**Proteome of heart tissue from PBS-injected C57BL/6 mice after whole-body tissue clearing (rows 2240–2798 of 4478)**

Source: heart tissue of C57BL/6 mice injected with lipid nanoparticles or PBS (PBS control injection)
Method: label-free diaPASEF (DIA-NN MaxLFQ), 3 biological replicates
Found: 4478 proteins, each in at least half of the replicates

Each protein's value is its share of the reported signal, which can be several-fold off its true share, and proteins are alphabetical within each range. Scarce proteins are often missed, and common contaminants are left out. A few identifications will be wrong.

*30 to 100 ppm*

Aamdc
Abat
Abcf3
Abhd11
Abi1
Acbd3
Acsl4
Acss2
Actr10
Adamtsl5
Add1
Add3
Ager
Ago2
Ago4/Ago2/Ago1
Alcam
Ampd1
Ampd2
Anapc4
Anapc5
Ankrd13a
Aoc3
Aox1
Apmap
Aprt
Arhgef12
Arih2
Arpc5
Atp5f1e
Atp5mj
Atp8a1
Bag1
Bag6
Baz1b
Blvrb
Bnip3
Bola2
Bpifb9a
Bpnt1
Brix1
Ca4
Cacna2d1
Cbr2
Ccar1
Ccdc127
Ccdc93
Cd2bp2
Cd300lg
Cdc5l
Cdk5rap3
Cdkn1b
Cept1
Ces1d
Cfap20
Cgnl1
Chd8
Chmp1a
Clasp2
Clic5
Cmtr1
Cnot1
Col6a5/Col6a6
Commd3
Commd5
Commd7
Cops8
Coq10b
Coq7
Csk
Csnk2a2
Cstf3
Ctr9
Ctsd
Cux1
Cyp27a1
Cyp2d26
Daam1
Dcaf7
Ddah1
Ddx6
Dnajb2
Dnajc13
Dusp3
Dut
Dync1i2
Dync1li2
Ears2
Echdc1
Efhd2
Efl1
Egfr
Ehbp1l1
Eif2b5
Elmo2/Elmo1
Elp2
Emc4
Emc7
Emilin2
Epb41
Epcam
Epm2aip1
Epn2
Eps8
Ergic3
Erp29
Exoc2
Exoc5
Fam136a
Fam98b
Fars2
Farsa
Fbxo4
Fdps
Fhl3
Fhod1
Fkbp15
Fkbp8
Fmnl3
Fnbp1l
Fnta
Fsd2
Fundc2
Fut8
Galm
Galnt2
Gatb
Gbf1
Gda
Git1
Git2
Gm11639
Gm5478
Gmppb
Gmpr2
Golga5
Golgb1
Gpaa1
Gpt
Grb14
Gtpbp1
Gucy1a1
Gvin1
H2-Q10
H2ax
Hars2
Heatr5a
Hip1r
Hm13
Hnrnpr
Hprt1
Htatsf1
Iah1
Icam2
Idi1
Ifi35
Igha
Irf2bpl
Irgm1
Itga2
Itga5
Itga9
Itih1
Itih4
Itsn1
Jph1
Kif13a
Klhl31
Klhl40
Kpna3
Lancl2
Lasp1
Leo1
Letmd1
Lgals3
Lin7c
Lrba
Lrrc39
Lrrc47
Lrrc57
Lrrk2
Lsm6
Ltf
Lyrm1
Man2a1
Map7d1
Marf1
Mavs
Mesd
Mia3
Mief1
Mms19
Mocs3
Mrpl10
Mrpl15
Mrpl44
Mrps26
Mtpap
Mtrex
Mtrfr
Mtus1
Mtus2
Mul1
Naca
Nagk
Naprt
Nck2
Ncln
Necap1
Nme3
Nolc1
Nomo1
Nqo2
Nr2f2/Nr2f1
Nrdc
Nrp1
Nudt2
Nup155
Odr4
Optn
Osbpl9
Pam16
Papss2
Parp1
Pck1
Pcna
Pdcd6
Pde1c
Pdlim4
Pdpk1
Pef1
Perm1
Pes1
Pf4
Pfdn1
Pik3r1
Plcd1
Plcg2
Plekhf2
Plpp3
Pls3
Plvap
Pnkp
Podxl
Polr1c
Polr2a
Ppm1a
Ppm1j
Ppm1k
Prkacb
Prmt5
Prpf19
Prpf3
Prpf31
Psmc6
Psmd12
Psmg1
Ptbp2
Ptrhd1
Pxdn
Uncharacterized protein C1orf198 homolog (Q8C3W1)
Uncharacterized protein C19orf47 homolog (Q8R3Y5)
Ester hydrolase C11orf54 homolog (Q91V76)
Rabep1
Rabgap1
Rad21
Ralb
Rangap1
Rasa1
Rbm39
Rcc1
Rmdn3
Rnf20
Rpl3
Rprd1b
Rps23
Rps6ka3
Rrad
Rras
Rrm2b
RTRAF
Rufy3
Scrn2
Scrn3
Sec13
Sec14l3
Sec23ip
Sec24b
Sec62
Sephs2
Septin2
Septin4
Serpina1d
Serpinb9
Serpinf1
Serpinf2
Sh3glb2
Shmt1
Slc1a5
Slc25a24
Slc25a45
Slc25a46
Slc27a2
Smad4
Smap1
Smap2
Smpd4
Smu1
Snx27
Snx5
Snx9
Spon1
Srp72
Srpra
Srsf3
Ssr1
Stard7
Stk10
Supt5h
Tacc1
Tango2
Tbc1d24
Tbc1d4
Tbl2
Thbs1
Thop1
Tigar
Tiprl
Tm9sf2
Tmed1
Tmed7
Tmem135
Tmem214
Tmem33
Tmx3
Tnni3k
Tomm34
Top1
Tor1aip1
Tpm3-rs7
Trak1
Trappc2l
Trnt1
Tspan8
Tuba3a/Tuba1c
Txn2
Txndc5
Uaca
Uba1y/Uba1
Uba3
Ube2d3/Ube2d2
Ubl4a
Ubr3
Ufd1
Ufsp2
Uggt1
Ugt1a5
Ugt1a6
Ugt3a2
Uqcc1
Uqcc2
Usp13
Vars2
Vasp
Vat1
Vil1
Vps13d
Wdr18
Wdr45b
Xirp2
Ythdf3
Zdhhc17
Zmpste24

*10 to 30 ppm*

Aadac
Aak1
Abcc4
Adam10
Afap1l1
Agfg2
Agpat1
Ahsg
Aip
Aldh8a1
Anapc2
Anpep
Api5
Apoa4
Arf6
Arhgef1
Arhgef2
Atg3
Bpgm
Brk1
Btnl9
Calu
Capza2
Carm1
Cc2d1b
Ccdc124
Ccdc47
Ccs
Cdkl5
Chordc1
Clec4f
Cmpk2
Cog3
Cog6
Copz1
Coro1a
Crk
Csad
Cwc15
Cyb5a
Cyb5r3
Cyp4b1
Dab2ip
Dhx29
Diaph1
Dip2b
Dnaaf5
Dnajb1
Dnajc19
Dnase1
Dtna
Ecm1
Efemp1
Eif2a
Eif3m
Eln
Elp3
Epha2
Exoc7
Exoc8
F10
F5
Fdx2
Fermt3
Gfus
Glyat
Golga7
Gpkow
Gucy1b1
Gulo
Haao
Hax1
Hdgfl3
Hnrnpll
Hsd11b1
Hspa12a
Hspa1b/Hspa1a
Ilf2
Ints11
Iqsec1
Isyna1
Kera
Kif13b
Lias
Limd1
Lmod3
M6pr
Map4
Mapk8ip3
Megf6
Micos13
Mlf1
Mob2
Mocs2
Mrm3
Mrps5
Mtfr1l
Mthfd1l
Muc2
Naa50
Napg
Ncald
Nckap1
Nfib
Nfkb1
Nln
Nrbp1
Nsdhl
Nt5m
Nucb1
Nudt12
Nup107
Parp12
Pcnt
Pde12
Pdia4
Pdxdc1
Pggt1b
Phkg1
Pip4k2c
Plaat3
Plcg1
Pml
Ppie
Ppl
Ppox
Ppp2r2a
Prob1
Prune1
Psme4
Ptdss2
Puf60
Glutaredoxin-like protein C5orf63 homolog (Q9CWB7)
Rab4a/Rab4b
Rabgef1
Rac1
Rae1
Rars2
Rcc2
Rmnd1
Rnf123
Rpl31
Rpl3l
Ryr1
S100a4
Sart1
Scn7a
Sh3gl1
Skic2
Slc25a29
Smarcc2
Smarce1
Smim12
Sp100
Srm
Srp14
Srsf10
Stab1
Stard10
Stmn1
Sun1
Supt6h
Syk
Tapbp
Tax1bp1
Tesc
Timm8b
Tor1b
Tpmt
Trappc12
Trim25
Triobp
Tstd3
Ttll12
Txnrd3
Ube3b
Ubxn6
Ufc1
Ugt2b1
Usp25
Vps11
Wdr37
Wdr7
Wdr82
Wipi2
Wnk1
Znf512